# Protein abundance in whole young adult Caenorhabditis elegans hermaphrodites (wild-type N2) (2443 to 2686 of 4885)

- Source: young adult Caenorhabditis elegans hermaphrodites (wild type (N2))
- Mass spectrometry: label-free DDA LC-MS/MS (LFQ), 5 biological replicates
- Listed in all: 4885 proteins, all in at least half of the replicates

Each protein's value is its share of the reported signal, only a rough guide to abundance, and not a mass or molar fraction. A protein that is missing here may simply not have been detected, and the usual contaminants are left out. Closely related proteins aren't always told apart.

{"gene": "ptr-4", "accession": "Q95YD0", "protein name": "SSD domain-containing protein", "share (ppm)": 28}
{"gene": "cka-1", "accession": "B3GWD5", "protein name": "Choline Kinase A", "share (ppm)": 28}
{"gene": "CELE_ZK792.5", "accession": "Q23591", "protein name": "Nucleolar protein 9", "share (ppm)": 28}
{"gene": "cpi-2", "accession": "G5ECM9", "protein name": "Cystatin cpi-2", "share (ppm)": 28}
{"gene": "sfxn-2", "accession": "Q09972", "protein name": "Sidoreflexin", "share (ppm)": 28}
{"gene": "ZK1320.3", "accession": "Q09365", "protein name": "Uncharacterized protein ZK1320.3", "share (ppm)": 28}
{"gene": "CELE_Y105E8A.25", "accession": "A0A0K3AWN6", "protein name": "DH domain-containing protein", "share (ppm)": 28}
{"gene": "sdha-2", "accession": "O44954", "protein name": "Succinate dehydrogenase [ubiquinone] flavoprotein subunit, mitochondrial (EC 1.3.5.1)", "share (ppm)": 28}
{"gene": "CELE_Y23H5B.6", "accession": "Q9N478", "protein name": "RNA helicase (EC 3.6.4.13)", "share (ppm)": 28}
{"gene": "atg-3", "accession": "Q9N369", "protein name": "Autophagy-related protein 3", "share (ppm)": 28}
{"gene": "pad-1", "accession": "Q9XW10", "protein name": "Protein pad-1", "share (ppm)": 28}
{"gene": "sbp-1", "accession": "Q9XX00", "protein name": "Sterol regulatory element binding protein sbp-1", "share (ppm)": 28}
{"gene": "C33F10.14", "accession": "Q5DX36", "protein name": "Semialdhyde_dh domain-containing protein", "share (ppm)": 28}
{"gene": "tps-1", "accession": "Q7YZT6", "protein name": "Alpha,alpha-trehalose-phosphate synthase [UDP-forming] 1", "share (ppm)": 28}
{"gene": "R12E2.11", "accession": "O61790", "protein name": "Orotate phosphoribosyltransferase", "share (ppm)": 28}
{"gene": "rhi-1", "accession": "Q20496", "protein name": "Probable rho GDP-dissociation inhibitor", "share (ppm)": 28}
{"gene": "T03F6.3", "accession": "Q9XVJ2", "protein name": "Glucosamine-6-phosphate deaminase", "share (ppm)": 28}
{"gene": "ZK550.6", "accession": "O62515", "protein name": "Probable phytanoyl-CoA dioxygenase", "share (ppm)": 28}
{"gene": "ant-1.1", "accession": "G3MU69", "protein name": "Adenine Nucleotide Translocator", "share (ppm)": 28}
{"gene": "pxn-2", "accession": "G5EG78", "protein name": "Peroxidasin homolog pxn-2", "share (ppm)": 28}
{"gene": "C46C2.2", "accession": "Q18655", "protein name": "MFS domain-containing protein", "share (ppm)": 28}
{"gene": "CELE_R04B5.5", "accession": "Q21702", "protein name": "PKS_ER domain-containing protein", "share (ppm)": 28}
{"gene": "tag-297", "accession": "G5EFR0", "protein name": "ShKT domain-containing protein", "share (ppm)": 28}
{"gene": "swsn-4", "accession": "G5EF53", "protein name": "SWI/SNF chromatin remodeling complex core catalytic subunit swsn-4", "share (ppm)": 28}
{"gene": "CELE_R11H6.5", "accession": "O62349", "protein name": "DZF domain-containing protein", "share (ppm)": 28}
{"gene": "CELE_F07F6.8", "accession": "Q8WQF7", "protein name": "Apolipoprotein L3-like", "share (ppm)": 28}
{"gene": "gcy-28", "accession": "Q86GV3", "protein name": "Receptor-type guanylate cyclase gcy-28", "share (ppm)": 28}
{"gene": "CELE_Y49E10.21", "accession": "E1B6W2", "protein name": "RAD50-interacting protein 1", "share (ppm)": 27}
{"gene": "asp-12", "accession": "O01531", "protein name": "Peptidase A1 domain-containing protein", "share (ppm)": 27}
{"gene": "soap-1", "accession": "O01485", "protein name": "Sorting Of Apical Proteins", "share (ppm)": 27}
{"gene": "F46B6.12", "accession": "Q9BI88", "protein name": "UPF0587 protein F46B6.12", "share (ppm)": 27}
{"gene": "CELE_F15E6.6", "accession": "O61198", "protein name": "Xanthine dehydrogenase", "share (ppm)": 27}
{"gene": "ndx-6", "accession": "Q09297", "protein name": "Putative nudix hydrolase 6", "share (ppm)": 27}
{"gene": "pfd-2", "accession": "Q9N5M2", "protein name": "Prefoldin subunit 2", "share (ppm)": 27}
{"gene": "ced-10", "accession": "Q03206", "protein name": "Ras-related protein ced-10", "share (ppm)": 27}
{"gene": "CELE_Y47G6A.18", "accession": "Q9N3S8", "protein name": "Golgi phosphoprotein 3 homolog sauron", "share (ppm)": 27}
{"gene": "ppt-1", "accession": "Q20390", "protein name": "Palmitoyl-protein thioesterase 1", "share (ppm)": 27}
{"gene": "F46F11.1", "accession": "P91309", "protein name": "Inositol hexakisphosphate and diphosphoinositol-pentakisphosphate kinase", "share (ppm)": 27}
{"gene": "mog-5", "accession": "Q09530", "protein name": "Probable pre-mRNA-splicing factor ATP-dependent RNA helicase mog-5", "share (ppm)": 27}
{"gene": "unc-94", "accession": "O01479", "protein name": "Tropomodulin", "share (ppm)": 27}
{"gene": "uba-5", "accession": "P91430", "protein name": "Ubiquitin-like modifier-activating enzyme 5", "share (ppm)": 27}
{"gene": "sem-5", "accession": "P29355", "protein name": "Sex muscle abnormal protein 5", "share (ppm)": 27}
{"gene": "mrps-7", "accession": "Q95Q11", "protein name": "Small ribosomal subunit protein uS7m", "share (ppm)": 27}
{"gene": "CELE_F21D5.3", "accession": "Q19687", "protein name": "Plastocyanin-like domain-containing protein", "share (ppm)": 27}
{"gene": "CELE_W10D9.6", "accession": "C0Z1Y2", "protein name": "Mediator of RNA polymerase II transcription subunit 21", "share (ppm)": 27}
{"gene": "ugt-45", "accession": "Q965X5", "protein name": "UDP-GlucuronosylTransferase", "share (ppm)": 27}
{"gene": "cdk-12", "accession": "P46551", "protein name": "Cyclin-dependent kinase 12", "share (ppm)": 27}
{"gene": "spe-15", "accession": "Q9TZI9", "protein name": "Myosin motor domain-containing protein", "share (ppm)": 27}
{"gene": "algn-9", "accession": "P54002", "protein name": "Alpha-1,2-mannosyltransferase algn-9", "share (ppm)": 27}
{"gene": "C16C10.4", "accession": "Q09250", "protein name": "Probable histone deacetylase complex subunit SAP18", "share (ppm)": 27}
{"gene": "C18E9.5", "accession": "Q18091", "protein name": "Conserved domain protein", "share (ppm)": 27}
{"gene": "col-125", "accession": "Q18302", "protein name": "Col_cuticle_N domain-containing protein", "share (ppm)": 27}
{"gene": "noca-1", "accession": "G5EEK3", "protein name": "Non-centrosomal microtubule array protein 1", "share (ppm)": 27}
{"gene": "unc-59", "accession": "Q9U334", "protein name": "Septin-type G domain-containing protein", "share (ppm)": 27}
{"gene": "ral-1", "accession": "Q9N3F8", "protein name": "RAL (Ras-related GTPase) homolog", "share (ppm)": 27}
{"gene": "scav-3", "accession": "Q9XTT3", "protein name": "SCAVenger receptor (CD36 family) related", "share (ppm)": 27}
{"gene": "CELE_E04F6.4", "accession": "Q19056", "protein name": "PLD phosphodiesterase domain-containing protein", "share (ppm)": 27}
{"gene": "gst-38", "accession": "O45451", "protein name": "Glutathione S-Transferase", "share (ppm)": 27}
{"gene": "mel-46", "accession": "G5ED26", "protein name": "Helicase C-terminal domain-containing protein", "share (ppm)": 27}
{"gene": "tns-1", "accession": "H2L045", "protein name": "Tensin homolog", "share (ppm)": 27}
{"gene": "CELE_K11D2.5", "accession": "Q7YTL5", "protein name": "Mitochondrial transcription termination factor family protein", "share (ppm)": 27}
{"gene": "CELE_ZK822.2", "accession": "Q23614", "protein name": "DUF148 domain-containing protein", "share (ppm)": 27}
{"gene": "imb-2", "accession": "O62332", "protein name": "Importin N-terminal domain-containing protein", "share (ppm)": 27}
{"gene": "CELE_R11G1.6", "accession": "Q7Z1P8", "protein name": "C2 domain-containing protein", "share (ppm)": 27}
{"gene": "C32H11.11", "accession": "G5EBS0", "protein name": "DUF148 domain-containing protein", "share (ppm)": 26}
{"gene": "rab-6.1", "accession": "P34213", "protein name": "Ras-related protein rab-6.1", "share (ppm)": 26}
{"gene": "ile-2", "accession": "Q22170", "protein name": "L-type lectin-like domain-containing protein", "share (ppm)": 26}
{"gene": "prp-40", "accession": "P34600", "protein name": "WW domain-containing protein ZK1098.1", "share (ppm)": 26}
{"gene": "rha-2", "accession": "P34305", "protein name": "Putative ATP-dependent RNA helicase rha-2", "share (ppm)": 26}
{"gene": "dnj-14", "accession": "Q21162", "protein name": "J domain-containing protein", "share (ppm)": 26}
{"gene": "ebp-2", "accession": "Q9XXA2", "protein name": "Microtubule End Binding Protein", "share (ppm)": 26}
{"gene": "ZK1128.1", "accession": "Q09644", "protein name": "Protein arginine methyltransferase NDUFAF7 homolog, mitochondrial", "share (ppm)": 26}
{"gene": "gls-1", "accession": "Q8I4M5", "protein name": "Germline survival defective-1", "share (ppm)": 26}
{"gene": "ncx-3", "accession": "G5ECW0", "protein name": "Na/Ca eXchangers", "share (ppm)": 26}
{"gene": "hint-3", "accession": "Q18227", "protein name": "HIT domain-containing protein", "share (ppm)": 26}
{"gene": "apm-1", "accession": "O01755", "protein name": "MHD domain-containing protein", "share (ppm)": 26}
{"gene": "CELE_Y54E2A.4", "accession": "Q9XWI1", "protein name": "SEC63 domain-containing protein", "share (ppm)": 26}
{"gene": "unc-73", "accession": "C4ALD5", "protein name": "Guanine nucleotide exchange factor UNC-73A", "share (ppm)": 26}
{"gene": "cogc-6", "accession": "Q21270", "protein name": "Conserved oligomeric Golgi complex subunit 6", "share (ppm)": 26}
{"gene": "ger-1", "accession": "G5EER4", "protein name": "GDP-L-fucose synthase", "share (ppm)": 26}
{"gene": "pdxk-1", "accession": "O01824", "protein name": "Putative pyridoxal kinase", "share (ppm)": 26}
{"gene": "gly-10", "accession": "O45947", "protein name": "Putative polypeptide N-acetylgalactosaminyltransferase 10", "share (ppm)": 26}
{"gene": "CELE_Y34B4A.6", "accession": "Q95Y29", "protein name": "DUF19 domain-containing protein", "share (ppm)": 26}
{"gene": "CELE_F56A11.5", "accession": "O44517", "protein name": "MOSC domain-containing protein", "share (ppm)": 26}
{"gene": "dnj-2", "accession": "Q17433", "protein name": "DnaJ homolog dnj-2", "share (ppm)": 26}
{"gene": "cest-32", "accession": "Q95YC4", "protein name": "Carboxylic ester hydrolase (EC 3.1.1.-)", "share (ppm)": 26}
{"gene": "gst-12", "accession": "Q93695", "protein name": "Glutathione S-Transferase", "share (ppm)": 26}
{"gene": "mrp-7", "accession": "Q9U2G5", "protein name": "Multidrug resistance protein mrp-7", "share (ppm)": 26}
{"gene": "CELE_K08D12.3", "accession": "Q966I7", "protein name": "CCHC-type domain-containing protein", "share (ppm)": 26}
{"gene": "morc-1", "accession": "Q23243", "protein name": "ATPase morc-1", "share (ppm)": 26}
{"gene": "mon-2", "accession": "Q19338", "protein name": "Monensin-resistant homolog 2", "share (ppm)": 26}
{"gene": "coa-7", "accession": "Q23450", "protein name": "Cytochrome c oxidase assembly factor 7 homolog", "share (ppm)": 26}
{"gene": "CELE_F23F1.5", "accession": "O17066", "protein name": "Snurportin-1 (RNA U transporter 1)", "share (ppm)": 26}
{"gene": "C01G10.7", "accession": "Q93167", "protein name": "HpcH_HpaI domain-containing protein", "share (ppm)": 26}
{"gene": "pmp-2", "accession": "Q18598", "protein name": "Peroxisomal Membrane Protein related", "share (ppm)": 26}
{"gene": "CELE_Y55F3AR.2", "accession": "Q9N357", "protein name": "Thioredoxin domain-containing protein", "share (ppm)": 26}
{"gene": "CELE_Y48E1C.4", "accession": "Q8I0Z3", "protein name": "SnoaL-like domain-containing protein", "share (ppm)": 26}
{"gene": "CELE_Y47G6A.19", "accession": "H2L0D7", "protein name": "Peptidase_M14 domain-containing protein", "share (ppm)": 26}
{"gene": "fat-1", "accession": "Q9NEQ0", "protein name": "Omega-3 fatty acid desaturase fat-1", "share (ppm)": 26}
{"gene": "sec-11", "accession": "Q9N3D0", "protein name": "Signal peptidase complex catalytic subunit SEC11 (EC 3.4.21.89)", "share (ppm)": 26}
{"gene": "gsp-4/gsp-3", "accession": "P91420", "protein name": "Serine/threonine-protein phosphatase PP1-delta", "share (ppm)": 26}
{"gene": "mix-1", "accession": "Q09591", "protein name": "Mitotic chromosome and X-chromosome-associated protein mix-1", "share (ppm)": 26}
{"gene": "CELE_Y43F8B.1", "accession": "D9PTN8", "protein name": "MIF4G domain-containing protein", "share (ppm)": 26}
{"gene": "nadk-2", "accession": "Q9XXI6", "protein name": "NAD kinase 2, mitochondrial (EC 2.7.1.23) (NAD kinase domain-containing protein 1, mitochondrial)", "share (ppm)": 26}
{"gene": "rer-1", "accession": "P52879", "protein name": "Protein RER1 homolog", "share (ppm)": 26}
{"gene": "ints-3", "accession": "W6RQY9", "protein name": "INTegrator complex Subunit homolog", "share (ppm)": 26}
{"gene": "C35D10.1", "accession": "Q8WQG1", "protein name": "ER membrane protein complex subunit 7 homolog", "share (ppm)": 26}
{"gene": "popl-1", "accession": "Q11188", "protein name": "Ribonucleases P/MRP protein subunit popl-1", "share (ppm)": 25}
{"gene": "C16C10.8", "accession": "Q09464", "protein name": "Uncharacterized protein C16C10.8", "share (ppm)": 25}
{"gene": "fdps-1", "accession": "O62336", "protein name": "Farnesyl DiPhosphate Synthetase", "share (ppm)": 25}
{"gene": "nrf-6", "accession": "Q09225", "protein name": "Nose resistant to fluoxetine protein 6", "share (ppm)": 25}
{"gene": "exc-13", "accession": "O01454", "protein name": "Excretory canal abnormal exc-13", "share (ppm)": 25}
{"gene": "gcc-2", "accession": "P34562", "protein name": "GRIP and coiled-coil domain-containing protein 2", "share (ppm)": 25}
{"gene": "oig-2", "accession": "Q9XWM1", "protein name": "Ig-like domain-containing protein", "share (ppm)": 25}
{"gene": "mrpl-24", "accession": "P91353", "protein name": "Large ribosomal subunit protein uL24m", "share (ppm)": 25}
{"gene": "CELE_F30F8.9", "accession": "Q95QI1", "protein name": "LETM1 domain-containing protein", "share (ppm)": 25}
{"gene": "B0035.3", "accession": "Q17432", "protein name": "Macro domain-containing protein", "share (ppm)": 25}
{"gene": "usp-39", "accession": "O44787", "protein name": "Ubiquitin Specific Protease", "share (ppm)": 25}
{"gene": "BE0003N10.1", "accession": "Q965N3", "protein name": "S1 motif domain-containing protein", "share (ppm)": 25}
{"gene": "haf-2", "accession": "O02086", "protein name": "HAlF transporter (PGP related)", "share (ppm)": 25}
{"gene": "sec-16A.1", "accession": "P34643", "protein name": "Protein transport protein sec-16A.1", "share (ppm)": 25}
{"gene": "ida-1", "accession": "G5EGJ5", "protein name": "Receptor-type tyrosine-protein phosphatase-like ida-1", "share (ppm)": 25}
{"gene": "CELE_F49C12.15", "accession": "G5EEX7", "protein name": "Serine/arginine repetitive matrix protein 2-like", "share (ppm)": 25}
{"gene": "F07F6.4", "accession": "Q09531", "protein name": "Uncharacterized protein F07F6.4", "share (ppm)": 25}
{"gene": "col-41", "accession": "Q22369", "protein name": "Col_cuticle_N domain-containing protein", "share (ppm)": 25}
{"gene": "znf-598", "accession": "Q18782", "protein name": "RING-type domain-containing protein", "share (ppm)": 25}
{"gene": "sago-1", "accession": "A0A0T7CIX3", "protein name": "Piwi-like protein", "share (ppm)": 25}
{"gene": "let-611", "accession": "Q8IG67", "protein name": "RNA polymerase III subunit C3", "share (ppm)": 25}
{"gene": "sfa-1", "accession": "G5EF97", "protein name": "CCHC-type domain-containing protein (SF1 protein)", "share (ppm)": 25}
{"gene": "CELE_H03E18.1", "accession": "Q94248", "protein name": "Apple domain-containing protein", "share (ppm)": 25}
{"gene": "C44E12.1", "accession": "Q18621", "protein name": "M20_dimer domain-containing protein", "share (ppm)": 25}
{"gene": "CELE_F07C3.2", "accession": "Q19147", "protein name": "UPF0506 domain-containing protein", "share (ppm)": 25}
{"gene": "frm-5.1", "accession": "Q33BL4", "protein name": "FERM domain (Protein4.1-ezrin-radixin-moesin) family", "share (ppm)": 25}
{"gene": "CELE_F53H1.1", "accession": "Q965K2", "protein name": "RNA helicase", "share (ppm)": 25}
{"gene": "CELE_Y73C8B.3", "accession": "Q9N4E2", "protein name": "AB hydrolase-1 domain-containing protein", "share (ppm)": 25}
{"gene": "CELE_R102.2", "accession": "Q21888", "protein name": "DUF4440 domain-containing protein", "share (ppm)": 25}
{"gene": "R09H10.3", "accession": "Q21882", "protein name": "Probable 5-hydroxyisourate hydrolase R09H10.3", "share (ppm)": 25}
{"gene": "pgp-9", "accession": "G5EG58", "protein name": "p-GlycoProtein related", "share (ppm)": 25}
{"gene": "rol-8", "accession": "P18831", "protein name": "Cuticle collagen 6", "share (ppm)": 25}
{"gene": "vps-32.1", "accession": "Q18886", "protein name": "Related to yeast Vacuolar Protein Sorting factor", "share (ppm)": 25}
{"gene": "hrg-7", "accession": "Q18020", "protein name": "Aspartic protease 10", "share (ppm)": 25}
{"gene": "rab-5", "accession": "P91857", "protein name": "RAB family", "share (ppm)": 25}
{"gene": "cpsf-1", "accession": "Q9N4C2", "protein name": "Probable cleavage and polyadenylation specificity factor subunit 1", "share (ppm)": 25}
{"gene": "prp-17", "accession": "O44729", "protein name": "WD_REPEATS_REGION domain-containing protein", "share (ppm)": 25}
{"gene": "swsn-2.2", "accession": "O02101", "protein name": "SWI/SNF chromatin-remodeling accessory subunit 2", "share (ppm)": 25}
{"gene": "mnp-1", "accession": "P46557", "protein name": "Matrix non-peptidase homolog 1", "share (ppm)": 25}
{"gene": "obr-4", "accession": "O01686", "protein name": "Oxysterol-binding protein", "share (ppm)": 24}
{"gene": "dhs-12", "accession": "G5EG13", "protein name": "DeHydrogenases, Short chain", "share (ppm)": 24}
{"gene": "prx-3", "accession": "Q18028", "protein name": "PeRoXisome assembly factor", "share (ppm)": 24}
{"gene": "lect-2", "accession": "Q21241", "protein name": "Leukocyte cell-derived chemotaxin-2 homolog", "share (ppm)": 24}
{"gene": "lpin-1", "accession": "Q9XXT5", "protein name": "LNS2 domain-containing protein", "share (ppm)": 24}
{"gene": "cmtr-1", "accession": "Q9NAA5", "protein name": "Cap-specific mRNA (nucleoside-2'-O-)-methyltransferase 1", "share (ppm)": 24}
{"gene": "wwp-1", "accession": "Q9N2Z7", "protein name": "E3 ubiquitin-protein ligase wwp-1", "share (ppm)": 24}
{"gene": "rsr-1", "accession": "O62185", "protein name": "PWI domain-containing protein", "share (ppm)": 24}
{"gene": "lpr-4", "accession": "Q23164", "protein name": "LiPocalin-Related protein", "share (ppm)": 24}
{"gene": "bra-2", "accession": "O01918", "protein name": "MYND-type domain-containing protein", "share (ppm)": 24}
{"gene": "gst-35", "accession": "Q8T7Z3", "protein name": "Glutathione S-Transferase", "share (ppm)": 24}
{"gene": "inx-12", "accession": "O01634", "protein name": "Innexin-12", "share (ppm)": 24}
{"gene": "CELE_F07H5.8", "accession": "Q19182", "protein name": "Activated in Blocked Unfolded protein response", "share (ppm)": 24}
{"gene": "ssp-9", "accession": "Q23058", "protein name": "Sperm-specific class P protein 9/11", "share (ppm)": 24}
{"gene": "vps-29", "accession": "Q9XVX5", "protein name": "Vacuolar protein sorting-associated protein 29 (Vesicle protein sorting 29)", "share (ppm)": 24}
{"gene": "F25G6.8", "accession": "O16927", "protein name": "Signal recognition particle 14 kDa protein", "share (ppm)": 24}
{"gene": "lron-8", "accession": "Q86S81", "protein name": "LRRCT domain-containing protein", "share (ppm)": 24}
{"gene": "CELE_M05B5.4", "accession": "Q21515", "protein name": "PhosphoLipase A2 Group", "share (ppm)": 24}
{"gene": "ubxn-3", "accession": "H2L056", "protein name": "UBX domain-containing protein 3", "share (ppm)": 24}
{"gene": "CELE_T24G10.2", "accession": "Q22749", "protein name": "SWIB domain-containing protein", "share (ppm)": 24}
{"gene": "CELE_F56A8.9", "accession": "C0P287", "protein name": "CAB39 protein", "share (ppm)": 24}
{"gene": "CELE_H34I24.2", "accession": "O76672", "protein name": "CUB domain-containing protein", "share (ppm)": 24}
{"gene": "CELE_Y49E10.18", "accession": "Q9XTU3", "protein name": "Lipase_3 domain-containing protein", "share (ppm)": 24}
{"gene": "CELE_Y111B2A.12", "accession": "E0R7L2", "protein name": "WD_REPEATS_REGION domain-containing protein", "share (ppm)": 24}
{"gene": "CELE_F39B2.3", "accession": "O45496", "protein name": "PKS_ER domain-containing protein", "share (ppm)": 24}
{"gene": "prpf-4", "accession": "Q19727", "protein name": "Protein kinase domain-containing protein", "share (ppm)": 24}
{"gene": "mdt-30", "accession": "P34428", "protein name": "Glutamine/asparagine-rich protein mdt-30", "share (ppm)": 24}
{"gene": "F5GU60", "accession": "F5GU60", "protein name": "", "share (ppm)": 24}
{"gene": "usip-1", "accession": "Q23652", "protein name": "U6 snRNA-specific terminal uridylyltransferase", "share (ppm)": 24}
{"gene": "lin-2", "accession": "P54936", "protein name": "Protein lin-2", "share (ppm)": 24}
{"gene": "CELE_F10A3.17", "accession": "A7LPJ5", "protein name": "FTH domain-containing protein", "share (ppm)": 24}
{"gene": "gop-2", "accession": "P46577", "protein name": "GPN-loop GTPase 1", "share (ppm)": 24}
{"gene": "CELE_K10D3.4", "accession": "Q21418", "protein name": "BPTI/Kunitz inhibitor domain-containing protein", "share (ppm)": 24}
{"gene": "vps-33.1", "accession": "P34260", "protein name": "Vacuolar protein sorting-associated protein 33A", "share (ppm)": 24}
{"gene": "CELE_R09E12.9", "accession": "Q4R148", "protein name": "DUF4440 domain-containing protein", "share (ppm)": 24}
{"gene": "ttc-1", "accession": "O44951", "protein name": "TPR_REGION domain-containing protein", "share (ppm)": 24}
{"gene": "ugt-5", "accession": "Q23336", "protein name": "UDP-glucuronosyltransferase (EC 2.4.1.17)", "share (ppm)": 24}
{"gene": "mcm-5", "accession": "Q21902", "protein name": "DNA replication licensing factor mcm-5", "share (ppm)": 24}
{"gene": "CELE_Y80D3A.9", "accession": "Q9U1Q8", "protein name": "DUF833-domain-containing protein", "share (ppm)": 24}
{"gene": "CELE_F40F8.5", "accession": "H2L296", "protein name": "Secreted protein", "share (ppm)": 24}
{"gene": "D2005.3", "accession": "Q93408", "protein name": "Uncharacterized protein D2005.3", "share (ppm)": 24}
{"gene": "pezo-1", "accession": "A0A061ACU2", "protein name": "Piezo-type mechanosensitive ion channel component 1", "share (ppm)": 23}
{"gene": "2O16", "accession": "G5EC67", "protein name": "2O16", "share (ppm)": 23}
{"gene": "acs-1", "accession": "Q9UAV8", "protein name": "Fatty Acid CoA Synthetase family", "share (ppm)": 23}
{"gene": "CELE_F53B1.4", "accession": "Q20697", "protein name": "NAD(P)-bd_dom domain-containing protein", "share (ppm)": 23}
{"gene": "smu-2", "accession": "Q9N4U5", "protein name": "Smu-2 suppressor of mec-8 and unc-52 protein", "share (ppm)": 23}
{"gene": "pals-24", "accession": "Q336K9", "protein name": "Protein containing ALS2cr12 (ALS2CR12) signature", "share (ppm)": 23}
{"gene": "cogc-2", "accession": "Q21444", "protein name": "Conserved oligomeric Golgi complex subunit 2", "share (ppm)": 23}
{"gene": "tpst-1", "accession": "O77081", "protein name": "Protein-tyrosine sulfotransferase A", "share (ppm)": 23}
{"gene": "mutd-1", "accession": "Q18446", "protein name": "Biogenesis of lysosome-related organelles complex 1 subunit 5", "share (ppm)": 23}
{"gene": "gba-3", "accession": "G5ECR8", "protein name": "Putative glucosylceramidase 3", "share (ppm)": 23}
{"gene": "fbxl-3", "accession": "Q09299", "protein name": "Putative RNA-binding protein EEED8.10", "share (ppm)": 23}
{"gene": "frm-4", "accession": "H2KYZ6", "protein name": "FERM domain-containing protein", "share (ppm)": 23}
{"gene": "teg-1", "accession": "Q9NAH3", "protein name": "Tumorous Enhancer of Glp-1(Gf)", "share (ppm)": 23}
{"gene": "sftb-6", "accession": "Q8ITY4", "protein name": "Splicing factor 3B subunit 6-like protein", "share (ppm)": 23}
{"gene": "tag-225", "accession": "Q21265", "protein name": "Putative metalloproteinase inhibitor tag-225", "share (ppm)": 23}
{"gene": "kdin-1", "accession": "Q27GQ4", "protein name": "ANK_REP_REGION domain-containing protein", "share (ppm)": 23}
{"gene": "CELE_F26A1.13", "accession": "Q19803", "protein name": "Smr domain-containing protein", "share (ppm)": 23}
{"gene": "mcm-6", "accession": "P34647", "protein name": "DNA replication licensing factor mcm-6", "share (ppm)": 23}
{"gene": "nuaf-3", "accession": "Q93931", "protein name": "NADH:Ubiquinone oxidoreductase Assembly Factor", "share (ppm)": 23}
{"gene": "pac-1", "accession": "P34288", "protein name": "GTPase-activating protein pac-1", "share (ppm)": 23}
{"gene": "mdt-4", "accession": "Q23523", "protein name": "Mediator of RNA polymerase II transcription subunit 4", "share (ppm)": 23}
{"gene": "inx-13", "accession": "O44887", "protein name": "Innexin", "share (ppm)": 23}
{"gene": "glrx-10", "accession": "Q9N456", "protein name": "Glutaredoxin domain-containing protein", "share (ppm)": 23}
{"gene": "esyt-2", "accession": "O76835", "protein name": "C2 domain-containing protein", "share (ppm)": 23}
{"gene": "ubc-20", "accession": "Q9TZ69", "protein name": "UBIQUITIN_CONJUGAT_2 domain-containing protein", "share (ppm)": 23}
{"gene": "CELE_F09E5.7", "accession": "Q19257", "protein name": "PI31_Prot_N domain-containing protein", "share (ppm)": 23}
{"gene": "ndub-2", "accession": "Q20412", "protein name": "Probable NADH dehydrogenase [ubiquinone] 1 beta subcomplex subunit 2, mitochondrial", "share (ppm)": 23}
{"gene": "CELE_Y18H1A.4", "accession": "Q9BL94", "protein name": "Histidine phosphatase family protein", "share (ppm)": 23}
{"gene": "rpac-19", "accession": "P34476", "protein name": "Probable DNA-directed RNA polymerases I and III subunit RPAC2", "share (ppm)": 23}
{"gene": "sgk-1", "accession": "Q2PJ68", "protein name": "Serine/threonine-protein kinase sgk-1", "share (ppm)": 23}
{"gene": "pigs-1", "accession": "Q22496", "protein name": "PhosphatidylInositol Glycan anchor biosynthesis class S", "share (ppm)": 23}
{"gene": "F44G4.1", "accession": "P54073", "protein name": "Brix domain-containing protein F44G4.1", "share (ppm)": 23}
{"gene": "repo-1", "accession": "Q19335", "protein name": "Matrin-type domain-containing protein", "share (ppm)": 23}
{"gene": "CELE_F20D1.3", "accession": "Q93535", "protein name": "Protein Skeletor", "share (ppm)": 23}
{"gene": "gly-3", "accession": "P34678", "protein name": "Polypeptide N-acetylgalactosaminyltransferase 3", "share (ppm)": 23}
{"gene": "acox-1.6", "accession": "Q93839", "protein name": "Acyl-coenzyme A oxidase", "share (ppm)": 23}
{"gene": "CELE_ZK154.1", "accession": "Q94312", "protein name": "Apple domain-containing protein", "share (ppm)": 23}
{"gene": "CELE_H20J04.4", "accession": "Q2WF63", "protein name": "RNA helicase", "share (ppm)": 23}
{"gene": "CELE_F48C1.6", "accession": "O01572", "protein name": "OCIA domain-containing protein", "share (ppm)": 23}
{"gene": "CELE_W04E12.7", "accession": "G5EE34", "protein name": "Nucleoside-diphosphate kinase", "share (ppm)": 23}
{"gene": "sec-8", "accession": "Q9XWS2", "protein name": "Exocyst complex component 4", "share (ppm)": 23}
{"gene": "rnp-2", "accession": "Q21322", "protein name": "RNP (RRM RNA binding domain) containing", "share (ppm)": 23}
{"gene": "clec-48", "accession": "Q9XVE1", "protein name": "C-type LECtin", "share (ppm)": 23}
{"gene": "T05G5.5", "accession": "P34558", "protein name": "Uncharacterized protein T05G5.5", "share (ppm)": 23}
{"gene": "ubr-1", "accession": "P91133", "protein name": "E3 ubiquitin-protein ligase ubr-1", "share (ppm)": 23}
{"gene": "CELE_ZC434.9", "accession": "Q7JLE3", "protein name": "ShKT domain-containing protein", "share (ppm)": 22}
{"gene": "CELE_H40L08.1", "accession": "O45628", "protein name": "UBX domain-containing protein", "share (ppm)": 22}
{"gene": "CELE_Y69A2AR.3", "accession": "Q95XG6", "protein name": "NADH dehydrogenase [ubiquinone] flavoprotein 3, mitochondrial", "share (ppm)": 22}
{"gene": "CELE_Y54H5A.2", "accession": "Q9BL64", "protein name": "Protein HGH1 homolog", "share (ppm)": 22}
{"gene": "symk-1", "accession": "O16929", "protein name": "SYMpleKin cleavage and polyadenylation factor", "share (ppm)": 22}
{"gene": "rps-30", "accession": "Q18231", "protein name": "40S ribosomal protein S30", "share (ppm)": 22}
{"gene": "hpo-31", "accession": "Q93795", "protein name": "CCA tRNA nucleotidyltransferase 1, mitochondrial", "share (ppm)": 22}
{"gene": "CELE_Y105E8A.2", "accession": "Q9NF22", "protein name": "Endoplasmic reticulum lectin 1", "share (ppm)": 22}
{"gene": "sorb-1", "accession": "G5EC32", "protein name": "Sorbin and SH3 domain-containing protein 1 homolog", "share (ppm)": 22}
{"gene": "clec-66", "accession": "O45445", "protein name": "C-type LECtin", "share (ppm)": 22}
{"gene": "cyn-13", "accession": "Q9U2S6", "protein name": "Peptidyl-prolyl cis-trans isomerase E (PPIase E) (EC 5.2.1.8)", "share (ppm)": 22}
{"gene": "trpp-3", "accession": "P34605", "protein name": "Trafficking protein particle complex subunit 3 homolog", "share (ppm)": 22}